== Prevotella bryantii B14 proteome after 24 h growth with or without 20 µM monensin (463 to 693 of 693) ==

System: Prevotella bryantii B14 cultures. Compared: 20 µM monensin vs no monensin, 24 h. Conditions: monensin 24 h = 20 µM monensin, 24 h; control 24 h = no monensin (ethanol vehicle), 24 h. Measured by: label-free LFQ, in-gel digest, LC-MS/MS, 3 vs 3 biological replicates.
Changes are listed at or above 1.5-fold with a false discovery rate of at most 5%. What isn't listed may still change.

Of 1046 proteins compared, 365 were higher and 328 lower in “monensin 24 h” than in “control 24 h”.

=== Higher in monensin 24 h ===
• PBR_1269 – NADP oxidoreductase coenzyme f420-dependent superfamily [D8DTL8] | 2.5-fold, 3/3 agree
• PBR_0463 – Putative conjugative transposon protein TraA [D8DUI3] | 2.5-fold, 3/3 agree
• lpxD – UDP-3-O-acylglucosamine N-acyltransferase [D8DWV1] | 2.5-fold, 3/3 agree
• PBR_1899 – Uncharacterized protein [D8DUZ3] | 2.5-fold, 3/3 agree
• PBR_1059 – Fructuronate reductase [D8DSU0] | 2.5-fold, 3/3 agree
• PBR_2836 – Uncharacterized protein [D8DT83] | 2.5-fold, 3/3 agree
• asnS – Asparagine--tRNA ligase [D8DZW3] | 2.5-fold, 3/3 agree
• tgt – Queuine tRNA-ribosyltransferase [D8DY54] | 2.5-fold, 3/3 agree
• PBR_1048 – Cytosol non-specific dipeptidase [D8DSW7] | 2.5-fold, 3/3 agree
• PBR_1895 – Porphyromonas-type peptidyl-arginine deiminase superfamily [D8DUY9] | 2.5-fold, 3/3 agree
• PBR_2456 – Putative glycosyltransferase [D8DVH8] | 2.5-fold, 3/3 agree
• PBR_2560 – Probable ATP-binding protein YbiT [D8DYR5] | 2.4-fold, 3/3 agree
• pheT_2 – Phenylalanine--tRNA ligase beta subunit [D8DYS6] | 2.4-fold, 3/3 agree
• folP – dihydropteroate synthase [D8DU73] | 2.4-fold, 3/3 agree
• hemD – Uroporphyrinogen-III synthase [D8DT34] | 2.4-fold, 3/3 agree
• gpmI – 2,3-bisphosphoglycerate-independent phosphoglycerate mutase [D8DUB1] | 2.4-fold, 3/3 agree
• PBR_2556 – Aldose 1-epimerase [D8DYR1] | 2.4-fold, 3/3 agree
• pdxA – 4-hydroxythreonine-4-phosphate dehydrogenase [D8DUY3] | 2.4-fold, 3/3 agree
• argS – Arginine--tRNA ligase [D8DXE0] | 2.4-fold, 3/3 agree
• PBR_2572 – Probable transcriptional regulatory protein PBR_2572 [D8DYS7] | 2.4-fold, 3/3 agree
• fabHA – Beta-ketoacyl-[acyl-carrier-protein] synthase III [D8DVJ0] | 2.4-fold, 3/3 agree
• PBR_2594 – Small ribosomal subunit protein bS1 [D8DYU9] | 2.4-fold, 3/3 agree
• PBR_0978 – pyridoxal kinase [D8DXD0] | 2.4-fold, 3/3 agree
• PBR_0602 – Glycosyltransferase, group 1 family [D8DZJ6] | 2.4-fold, 3/3 agree
• PBR_2805 – YitL protein [D8DZI0] | 2.3-fold, 3/3 agree
• PBR_1894 – Hydrolase, carbon-nitrogen family [D8DUY8] | 2.3-fold, 3/3 agree
• PBR_2022 – Uncharacterized protein [D8DWI9] | 2.3-fold, 3/3 agree
• serB – Phosphoserine phosphatase [D8DTT3] | 2.3-fold, 3/3 agree
• nadA – Quinolinate synthase [D8DXP7] | 2.3-fold, 3/3 agree
• PBR_2062 – Uncharacterized protein [D8DWM8] | 2.3-fold, 3/3 agree
• fumB – Fumarate hydratase class I [D8DVN2] | 2.3-fold, 3/3 agree
• pgk – Phosphoglycerate kinase [D8DY78] | 2.3-fold, 3/3 agree
• PBR_1720 – Uncharacterized protein [D8DVZ9] | 2.3-fold, 3/3 agree
• ftsH – ATP-dependent zinc metalloprotease FtsH [D8DT63] | 2.2-fold, 3/3 agree
• PBR_0082 – DUF4254 domain-containing protein [D8DXP9] | 2.2-fold, 3/3 agree
• upp – Uracil phosphoribosyltransferase [D8DZS5] | 2.2-fold, 3/3 agree
• A0A1H9KT98 | 2.2-fold, 3/3 agree
• argB – Acetylglutamate kinase [D8DXJ0] | 2.2-fold, 3/3 agree
• PBR_0005 – Cysteine desulfurase [D8DXH5] | 2.2-fold, 3/3 agree
• PBR_2877 – Glycosyltransferase, group 2 family [D8DTC4] | 2.2-fold, 3/3 agree
• ileS – Isoleucine--tRNA ligase [D8DWL1] | 2.2-fold, 3/3 agree
• fba – Fructose-1,6-bisphosphate aldolase, class II [D8E032] | 2.2-fold, 3/3 agree
• rpoA – DNA-directed RNA polymerase subunit alpha [D8E034] | 2.2-fold, 3/3 agree
• A0A1H9EGW1 | 2.2-fold, 3/3 agree
• rfbB_1 – dTDP-glucose 4,6-dehydratase [D8E099] | 2.2-fold, 3/3 agree
• moxR – ATPase, MoxR family [D8DWM3] | 2.2-fold, 3/3 agree
• pckA – Phosphoenolpyruvate carboxykinase (ATP) [D8DZS4] | 2.2-fold, 3/3 agree
• PBR_1762 – FMN-binding domain protein [D8DYE1] | 2.1-fold, 3/3 agree
• leuD – 3-isopropylmalate dehydratase small subunit [D8DZ05] | 2.1-fold, 3/3 agree
• ansA – asparaginase [D8DWI1] | 2.1-fold, 3/3 agree
• efp – Elongation factor P [D8DU64] | 2.1-fold, 3/3 agree
• trxB – Thioredoxin reductase [D8DUD6] | 2.1-fold, 3/3 agree
• nuoB – NADH-quinone oxidoreductase subunit B [D8DWP0] | 2.1-fold, 3/3 agree
• aroE – Shikimate dehydrogenase [D8DWU7] | 2.1-fold, 3/3 agree
• mtnN – adenosylhomocysteine nucleosidase [D8DVQ8] | 2.1-fold, 3/3 agree
• A0A1H9DGH7 | 2.1-fold, 3/3 agree
• PBR_1766 – Phosphohexomutase [D8DYE5] | 2.1-fold, 3/3 agree
• PBR_2108 – histidine kinase [D8DY68] | 2.1-fold, 3/3 agree
• tsf – Elongation factor Ts [D8DZY5] | 2.1-fold, 3/3 agree
• glgB – 1,4-alpha-glucan branching enzyme [D8DYY0] | 2-fold, 3/3 agree
• PBR_2451 – Radical SAM domain protein [D8DVH3] | 2-fold, 3/3 agree
• PBR_2444 – Uncharacterized protein [D8DVG6] | 2-fold, 3/3 agree
• aroB – 3-dehydroquinate synthase [D8DW91] | 2-fold, 3/3 agree
• tyrS – Tyrosine--tRNA ligase [D8DT32] | 2-fold, 3/3 agree
• udp – Uridine phosphorylase [D8DYI9] | 2-fold, 3/3 agree
• PBR_2550 – L-ribulose-5-phosphate 4-epimerase [D8DYQ5] | 2-fold, 3/3 agree
• aspS – Aspartate--tRNA ligase [D8DYU1] | 2-fold, 3/3 agree
• lepA – Elongation factor 4 [D8DYS9] | 2-fold, 3/3 agree
• PBR_0541 – Phosphoribulokinase family protein [D8DZS6] | 2-fold, 3/3 agree
• menG – Demethylmenaquinone methyltransferase [D8DWU6] | 2-fold, 3/3 agree
• rpoC – DNA-directed RNA polymerase subunit beta' [D8E067] | 1.9-fold, 3/3 agree
• ilvA – Threonine ammonia-lyase [D8DZH1] | 1.9-fold, 3/3 agree
• A0A1H9JYJ0 | 1.9-fold, 3/3 agree
• PBR_2477 – Uncharacterized protein [D8DZB7] | 1.9-fold, 3/3 agree
• hemN – Coproporphyrinogen-III oxidase [D8DUC6] | 1.9-fold, 3/3 agree
• dnaK – Chaperone protein DnaK [D8DYF6] | 1.9-fold, 3/3 agree
• susB – Alpha-glucosidase [D8DXY7] | 1.9-fold, 3/3 agree
• PBR_2055 – Uncharacterized protein [D8DWM1] | 1.9-fold, 3/3 agree
• PBR_1855 – Uncharacterized protein [D8DUV2] | 1.9-fold, 3/3 agree
• PBR_2823 – ABC transporter, ATP-binding protein [D8DZW0] | 1.9-fold, 3/3 agree
• PBR_2496 – non-reducing end alpha-L-arabinofuranosidase [D8DZD6] | 1.9-fold, 3/3 agree
• PBR_2452 – Glycosyltransferase, family 1 [D8DVH4] | 1.9-fold, 3/3 agree
• PBR_1417 – Uncharacterized protein [D8DVY0] | 1.9-fold, 3/3 agree
• thrC – Threonine synthase [D8DYR9] | 1.8-fold, 3/3 agree
• mltG – Endolytic murein transglycosylase [D8DV76] | 1.8-fold, 3/3 agree
• PBR_1591 – Uncharacterized protein [D8DVJ2] | 1.8-fold, 3/3 agree
• PBR_1099 – Permease, YjgP/YjgQ family [D8E009] | 1.8-fold, 3/3 agree
• purT – Formate-dependent phosphoribosylglycinamide formyltransferase [D8DVK9] | 1.8-fold, 3/3 agree
• lysA – Diaminopimelate decarboxylase [D8DY91] | 1.8-fold, 3/3 agree
• pyrC – Dihydroorotase [D8DUT3] | 1.8-fold, 3/3 agree
• pyrDII – Dihydroorotate dehydrogenase B (NAD(+)), electron transfer subunit [D8DZA9] | 1.8-fold, 3/3 agree
• PBR_2851 – serine O-acetyltransferase [D8DT98] | 1.8-fold, 3/3 agree
• purC – Phosphoribosylaminoimidazole-succinocarboxamide synthase [D8DWU5] | 1.7-fold, 3/3 agree
• rny – Ribonuclease Y [D8DZQ7] | 1.7-fold, 3/3 agree
• PBR_0601 – Glycogen debranching enzyme-related protein [D8DZJ5] | 1.7-fold, 3/3 agree
• guaB – Inosine-5'-monophosphate dehydrogenase [D8DZV6] | 1.7-fold, 3/3 agree
• PBR_0699 – Uncharacterized protein [D8DYF9] | 1.7-fold, 3/3 agree
• gyrB – DNA gyrase subunit B [D8DUA6] | 1.7-fold, 3/3 agree
• pyrG – CTP synthase [D8DWZ2] | 1.7-fold, 3/3 agree
• galK – Galactokinase [D8DYQ9] | 1.7-fold, 3/3 agree
• PBR_2342 – PfkB domain protein [D8DU69] | 1.7-fold, 3/3 agree
• PBR_2593 – Glutamine ABC transporter, ATP-binding protein GlnQ [D8DYU8] | 1.7-fold, 3/3 agree
• greA – Transcription elongation factor GreA [D8DXB7] | 1.7-fold, 3/3 agree
• PBR_2903 – Putative membrane protein [D8DT40] | 1.7-fold, 3/3 agree
• nadE – Glutamine-dependent NAD(+) synthetase [D8DWL2] | 1.7-fold, 3/3 agree
• lpxC – Multifunctional fusion protein [D8DWV2] | 1.7-fold, 3/3 agree
• galE – UDP-glucose 4-epimerase [D8DXV1] | 1.7-fold, 3/3 agree
• PBR_2478 – NifU homolog involved in Fe-S cluster formation [D8DZB8] | 1.6-fold, 3/3 agree
• rbfA – Ribosome-binding factor A [D8DT41] | 1.6-fold, 3/3 agree
• PBR_0484 – Putative glycosyltransferase [D8DY99] | 1.6-fold, 3/3 agree
• gyrA – DNA gyrase subunit A [D8DZ12] | 1.6-fold, 3/3 agree
• PBR_1875 – tryptophan synthase [D8DUX1] | 1.6-fold, 3/3 agree
• trkA – Trk system potassium uptake protein TrkA [D8DYE3] | 1.6-fold, 3/3 agree
• recJ – Single-stranded-DNA-specific exonuclease RecJ [D8DZE8] | 1.6-fold, 3/3 agree
• lysS – Lysine--tRNA ligase [D8DW81] | 1.6-fold, 3/3 agree
• PBR_0965 – HIT family protein [D8DXB8] | 1.6-fold, 3/3 agree
• PBR_1795 – WG containing repeat-containing protein [D8DW84] | 1.6-fold, 3/3 agree
• queF – NADPH-dependent 7-cyano-7-deazaguanine reductase [D8DUR5] | 1.6-fold, 3/3 agree
• PBR_1101 – Aminotransferase [D8E011] | 1.6-fold, 3/3 agree
• PBR_1472 – 3-oxoacyl-[acyl-carrier-protein] reductase [D8DTI8] | 1.5-fold, 3/3 agree
• PBR_0603 – Glycosyl hydrolase, family 57 [D8DZJ7] | 1.5-fold, 3/3 agree
• PBR_1994 – D-isomer specific 2-hydroxyacid dehydrogenase, catalytic domain protein [D8DWG1] | 1.5-fold, 3/3 agree
• PBR_1042 – Uncharacterized protein [D8DSW1] | 1.5-fold, 3/3 agree
• PBR_2222 – Prolyl oligopeptidase family protein [D8DWZ4] | 1.5-fold, 3/3 agree
• deoC – Deoxyribose-phosphate aldolase [D8DXN3] | 1.5-fold, 3/3 agree
• PBR_0683 – Transporter, MscS family [D8DWP3] | 1.5-fold, 3/3 agree
• PBR_2406 – Putative fructokinase [D8DUL3] | 1.5-fold, 3/3 agree
• pheS – Phenylalanine--tRNA ligase alpha subunit [D8DZF9] | 1.5-fold, 3/3 agree
• rpsK – Small ribosomal subunit protein uS11 [D8E036] | 1.5-fold, 3/3 agree

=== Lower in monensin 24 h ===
• PBR_2420 – Putative polysaccharide biosynthesis protein [D8DUM1] | 2.1-fold, 3/3 agree
• PBR_0001 – Putative RagA protein [D8DXH1] | 2.1-fold, 3/3 agree
• PBR_2418 – Putative polysaccharide biosynthesis protein [D8DUL9] | 2.1-fold, 3/3 agree
• PBR_1551 – DNA-binding protein HU [D8DTW6] | 2.1-fold, 3/3 agree
• mmdC – Methylmalonyl-CoA decarboxylase, gamma subunit [D8DWA6] | 2.1-fold, 3/3 agree
• PBR_1423 – Uncharacterized protein [D8DVY6] | 2.1-fold, 2/2 agree
• PBR_1633 – HYDIN/VesB/CFA65-like Ig-like domain-containing protein [D8DVM6] | 2.1-fold, 3/3 agree
• PBR_1997 – Putative tetratricopeptide repeat domain protein [D8DWG4] | 2.1-fold, 3/3 agree
• PBR_0538 – BNR/Asp-box repeat domain protein [D8DZS3] | 2-fold, 3/3 agree
• pgi – Glucose-6-phosphate isomerase [D8DW79] | 2-fold, 3/3 agree
• fklB – Peptidyl-prolyl cis-trans isomerase [D8DZT3] | 2-fold, 3/3 agree
• rpiB – Ribose-5-phosphate isomerase B [D8DYQ0] | 2-fold, 3/3 agree
• PBR_0609 – Glycoside hydrolase, family 28 [D8DZK3] | 2-fold, 3/3 agree
• A0A1H9DUG4 | 2-fold, 3/3 agree
• raiA – Ribosomal subunit interface protein [D8DU26] | 2-fold, 3/3 agree
• PBR_0122 – Uncharacterized protein [D8DXT7] | 2-fold, 3/3 agree
• cdd – Cytidine deaminase [D8DY45] | 2-fold, 3/3 agree
• hemB – Delta-aminolevulinic acid dehydratase [D8DTV1] | 2-fold, 3/3 agree
• PBR_1659 – Putative nitroreductase family protein [D8DVQ1] | 2-fold, 3/3 agree
• gap – Glyceraldehyde-3-phosphate dehydrogenase [D8DZJ1] | 2-fold, 3/3 agree
• pepD – Cytosol non-specific dipeptidase [D8DT68] | 2-fold, 3/3 agree
• PBR_0287 – Beta-galactosidase [D8DV08] | 2-fold, 3/3 agree
• PBR_1885 – Putative preprotein translocase SecG subunit [D8DUX9] | 2-fold, 3/3 agree
• acpP – Acyl carrier protein [D8DVZ7] | 1.9-fold, 3/3 agree
• PBR_1938 – Putative lipoprotein [D8DWB0] | 1.9-fold, 3/3 agree
• PBR_1829 – Uncharacterized protein [D8DUS7] | 1.9-fold, 3/3 agree
• sacC – Fructan beta-(2,6)-fructosidase [D8DUL1] | 1.9-fold, 3/3 agree
• PBR_1954 – UPF0237 protein PBR_1954 [D8DWC4] | 1.9-fold, 2/2 agree
• PBR_2815 – Peptidyl-prolyl cis-trans isomerase family protein [D8DZV4] | 1.9-fold, 3/3 agree
• gldK – GldK [D8DU43] | 1.9-fold, 3/3 agree
• pepC – Aminopeptidase [D8DUW6] | 1.9-fold, 3/3 agree
• PBR_2627 – Outer membrane protein beta-barrel domain-containing protein [D8DYY2] | 1.9-fold, 3/3 agree
• PBR_0334 – Putative membrane protein [D8DXY5] | 1.9-fold, 3/3 agree
• PBR_0411 – Outer membrane protein beta-barrel domain-containing protein [D8DUD8] | 1.9-fold, 3/3 agree
• PBR_2553 – Aldose 1-epimerase [D8DYQ8] | 1.9-fold, 3/3 agree
• PBR_0468 – Putative Myo-inositol-1-phosphate synthase [D8DUI8] | 1.9-fold, 3/3 agree
• PBR_1047 – Putative lipoprotein [D8DSW6] | 1.8-fold, 3/3 agree
• PBR_0173 – Uncharacterized protein [D8DZW6] | 1.8-fold, 3/3 agree
• PBR_1743 – 6-carboxy-5,6,7,8-tetrahydropterin synthase [D8DYC2] | 1.8-fold, 2/2 agree
• yfiO – Outer membrane assembly lipoprotein YfiO [D8DYB0] | 1.8-fold, 3/3 agree
• argR – Arginine repressor [D8DU48] | 1.8-fold, 3/3 agree
• PBR_1887 – Lipopolysaccharide-assembly [D8DUY1] | 1.8-fold, 3/3 agree
• PBR_0146 – Uncharacterized protein [D8DXW1] | 1.8-fold, 3/3 agree
• rpsG – Small ribosomal subunit protein uS7 [D8E064] | 1.8-fold, 3/3 agree
• PBR_2217 – OprO/OprP family protein [D8DWY9] | 1.8-fold, 3/3 agree
• PBR_0550 – Peptidyl-prolyl cis-trans isomerase [D8DZT5] | 1.8-fold, 3/3 agree
• PBR_1252 – Uncharacterized protein [D8DTK1] | 1.8-fold, 3/3 agree
• araA – L-arabinose isomerase [D8DYQ4] | 1.8-fold, 3/3 agree
• PBR_2029 – Uncharacterized protein [D8DWJ5] | 1.8-fold, 3/3 agree
• PBR_2401 – SusD/RagB family protein [D8DUK8] | 1.8-fold, 3/3 agree
• PBR_2762 – D-alanyl-D-alanine dipeptidase [D8DZ49] | 1.8-fold, 3/3 agree
• rplQ – Large ribosomal subunit protein bL17 [D8E033] | 1.8-fold, 3/3 agree
• PBR_0372 – 2-deoxy-D-gluconate 3-dehydrogenase (2-keto-3-deoxygluconate oxidoreductase) [D8DY23] | 1.8-fold, 3/3 agree
• PBR_1814 – Putative alkyl hydroperoxide reductase/ Thiol specific antioxidant/ Mal allergen [D8DUR3] | 1.8-fold, 3/3 agree
• PBR_1208 – Peptidase, M16 family [D8DZ96] | 1.8-fold, 3/3 agree
• PBR_0670 – Cytochrome c biogenesis protein CcsA [D8DZR3] | 1.8-fold, 3/3 agree
• PBR_2835 – Outer membrane protein, OMP85 family [D8DT82] | 1.8-fold, 3/3 agree
• PBR_0518 – Porin [D8DYZ0] | 1.8-fold, 3/3 agree
• A0A1H9HY13 | 1.8-fold, 3/3 agree
• PBR_2906 – Putative cationic outer membrane protein OmpH [D8DT43] | 1.7-fold, 3/3 agree
• PBR_2892 – Gluconate 5-dehydrogenase (5-keto-D-gluconate 5-reductase) [D8DT30] | 1.7-fold, 3/3 agree
• PBR_1271 – Nucleoside diphosphate kinase [D8DTM0] | 1.7-fold, 3/3 agree
• PBR_1625 – MotA/TolQ/ExbB proton channel family protein [D8DVL9] | 1.7-fold, 3/3 agree
• PBR_1979 – Putative lipoprotein [D8DWE7] | 1.7-fold, 3/3 agree
• A0A1H9JYE1 | 1.7-fold, 3/3 agree
• PBR_1296 – Rubredoxin/rubrerythrin [D8DTP5] | 1.7-fold, 3/3 agree
• folE – GTP cyclohydrolase 1 [D8DVS8] | 1.7-fold, 3/3 agree
• PBR_1107 – TPR domain protein [D8E017] | 1.7-fold, 3/3 agree
• PBR_1843 – Putative lipoprotein [D8DUU0] | 1.7-fold, 3/3 agree
• PBR_2839 – Uncharacterized protein [D8DT86] | 1.7-fold, 3/3 agree
• PBR_2012 – Polysaccharide export protein, BexD/CtrA/VexA family [D8DWH9] | 1.7-fold, 3/3 agree
• clpP – ATP-dependent Clp protease proteolytic subunit [D8DZV8] | 1.7-fold, 3/3 agree
• PBR_1106 – Putative phosphate-binding protein [D8E016] | 1.7-fold, 3/3 agree
• gmd – GDP-mannose 4,6-dehydratase [D8E0A1] | 1.7-fold, 3/3 agree
• PBR_1709 – Uncharacterized protein [D8DV93] | 1.7-fold, 3/3 agree
• kdsB – 3-deoxy-manno-octulosonate cytidylyltransferase [D8DYX7] | 1.7-fold, 3/3 agree
• PBR_1965 – beta-galactosidase [D8DWD5] | 1.7-fold, 3/3 agree
• purE – N5-carboxyaminoimidazole ribonucleotide mutase [D8DXG5] | 1.7-fold, 3/3 agree
• yajC – Sec translocon accessory complex subunit YajC [D8DUQ7] | 1.7-fold, 3/3 agree
• gldN – GldN family protein [D8DU40] | 1.6-fold, 3/3 agree
• pyrI – Aspartate carbamoyltransferase regulatory chain [D8DWU1] | 1.6-fold, 3/3 agree
• cls – Cardiolipin synthase [D8DWP6] | 1.6-fold, 3/3 agree
• PBR_0786 – Type V CRISPR-associated protein Cpf1 [D8E0G1] | 1.6-fold, 3/3 agree
• aspA – Aspartate ammonia-lyase [D8DV95] | 1.6-fold, 3/3 agree
• PBR_2581 – Uncharacterized protein [D8DYT6] | 1.6-fold, 3/3 agree
• PBR_0735 – Membrane-bound lytic murein transglycosylase D [D8DT56] | 1.6-fold, 3/3 agree
• PBR_1450 – TIGR00255 family protein [D8DTG6] | 1.6-fold, 3/3 agree
• PBR_0553 – Glutamine cyclotransferase-related protein [D8DZT8] | 1.6-fold, 3/3 agree
• PBR_1957 – Putative lipoprotein [D8DWC7] | 1.6-fold, 3/3 agree
• PBR_1985 – Endoglucanase E [D8DWF3] | 1.6-fold, 3/3 agree
• rplR – Large ribosomal subunit protein uL18 [D8E045] | 1.6-fold, 3/3 agree
• pep – prolyl oligopeptidase [D8DUI0] | 1.6-fold, 3/3 agree
• rpsP – Small ribosomal subunit protein bS16 [D8DW52] | 1.5-fold, 3/3 agree
• PBR_0661 – Uncharacterized protein [D8DZQ4] | 1.5-fold, 3/3 agree
• PBR_0328 – Alpha amylase, catalytic domain protein [D8DXX9] | 1.5-fold, 3/3 agree
• PBR_2501 – Putative immunoreactive 43 kDa antigen PG32 [D8DZE1] | 1.5-fold, 3/3 agree
• trx – Thioredoxin [D8DVT8] | 1.5-fold, 3/3 agree
• PBR_1196 – Rubrerythrin [D8DZ85] | 1.5-fold, 3/3 agree
• PBR_0662 – Uncharacterized protein [D8DZQ5] | 1.5-fold, 3/3 agree
• PBR_0309 – Exo-poly-alpha-D-galacturonosidase [D8E084] | 1.5-fold, 3/3 agree
• PBR_1102 – MotA/TolQ/ExbB proton channel family protein [D8E012] | 1.5-fold, 3/3 agree
• PBR_0909 – Alpha-2-macroglobulin family N-region [D8DVA9] | 1.5-fold, 3/3 agree